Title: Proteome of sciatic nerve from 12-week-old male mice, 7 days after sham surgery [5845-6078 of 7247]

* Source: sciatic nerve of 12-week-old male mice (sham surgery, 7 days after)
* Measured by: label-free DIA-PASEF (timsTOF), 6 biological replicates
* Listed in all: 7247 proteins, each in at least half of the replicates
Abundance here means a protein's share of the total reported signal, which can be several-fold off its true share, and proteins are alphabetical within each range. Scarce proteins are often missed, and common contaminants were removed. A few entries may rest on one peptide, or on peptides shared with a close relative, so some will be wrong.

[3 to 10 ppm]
* Aasdhppt
* Abcc4
* Ackr1
* Actr3b
* Acvr1
* Adal
* Aftph
* Alg10b
* Alkbh5
* Alkbh8
* Ankrd13c
* Ankzf1
* Anxa8
* Arhgap23
* Arl11
* Atat1
* Atf7ip
* Atp2c1
* Atp7a
* Bcar3
* Bckdhb
* Bloc1s3
* Brat1
* Brd2
* Camsap3
* Carnmt1
* Cdc27
* Cdk7
* Cdkn1c
* Cep41
* Chd1/Chd2/Chd7/…
* Chd8
* Chml
* Chn1
* Ciao2a
* Clcn7
* Coro6
* Cpxm2
* Crtc1
* Crybb1
* Csnk1e
* Ctdspl
* Ctif
* Ctso
* Cyp4f3
* Dapk1
* Daxx
* Dcaf13
* Dcp1a
* Dennd2b
* Dhx57
* Dido1
* Dnajc21
* Dnmt3a
* Dohh
* Eeig1
* Egflam
* Eif2d
* Epb41l5
* Erbb2
* Etnppl
* Ext2
* F8a1
* F9
* Fam50a
* Fchsd1
* Fra10ac1
* Ftsj3
* Fxyd3
* Galnt14/Galnt16
* Galnt7
* Gba2
* Gid8
* Gja1
* Glmp
* Gm5629
* Golm1
* Golph3l
* Gpihbp1
* H1-6
* Heatr3
* Helb
* Helz2
* Ice1/Xpnpep1
* Ier3ip1
* Il3ra
* Imp3
* Ints4
* Ipo8
* Itga9
* Jph2
* Jund
* Keap1
* Krt7
* Kxd1
* L3mbtl3
* Larp4
* Larp4b
* Ldhd
* Lgi4
* Lrrc8b
* Lrrc8d
* Ltc4s
* Macrod2
* Map3k20
* Mapk8ip1
* Mast2
* Mboat1
* Med1
* Meox1/Meox2
* Mettl16
* Mical2
* Miga2
* Mitd1
* Mlf2
* Mmaa
* Mmp19
* Morc3
* Morf4l2
* Mrpl11
* Mrpl4
* Mrpl49
* Mrps21
* Msh2
* Myo3b
* Nbn
* Ncbp2
* Nectin1
* Neo1
* Nme7
* Nod1
* Nop16
* Nop9
* Npm3
* Npr2
* Nr2c1
* Nr2c2ap
* Nt5dc1
* Nudt10/Nudt11
* Nudt18
* Oard1
* Ophn1
* Otulinl
* Ovca2
* Pdcd11
* Pde4a/Pde4d
* Pde8a
* Pex16
* Phykpl
* Pik3r2
* Pikfyve
* Pkp4
* Plekhg2
* Pogz
* Polr2l
* Ppcdc
* Ppfibp2
* Ppwd1
* Prpf39
* Pstpip1
* Ptdss1
* Pus10
* Qsox2
* Qtrt2
* Rab27a
* Rab30
* Ralgps2
* Rars2
* Rbbp5
* Rbm4/Rbm4b
* Rcor1
* Rdh10
* Rdh13
* Reln
* Rfesd
* Rint1
* Riok3
* Riox2
* Ripor1
* Rmnd1
* Rnaseh2b
* Romo1
* Rpap1
* Rpl32-ps
* Rprd2
* S1pr3
* Scaf4/Scaf8
* Scarf2
* Scg3
* Sdc1
* Selenoh
* Senp7
* Serpina7
* Serpine1
* Shfl
* Skap2
* Slc22a3
* Slc25a23
* Slc25a32
* Slc35a3
* Slc4a2
* Slc7a2
* Smg1
* Smpd1
* Snx14
* Srek1
* Stk19
* Stxbp5
* Synrg
* Tac1
* Tanc1
* Taok2
* Tbpl1
* Tcp11l2
* Tfe3
* Tfeb
* Tifa
* Tjap1
* Tmem223
* Tnik
* Tor1a
* Tpgs1
* Tpst1
* Trpv1
* Tsc22d3
* Tssc4
* Ttc23l
* Tubgcp4
* Usp40
* Usp46
* Vezt
* Wdsub1
* Ythdc2
* Zmat2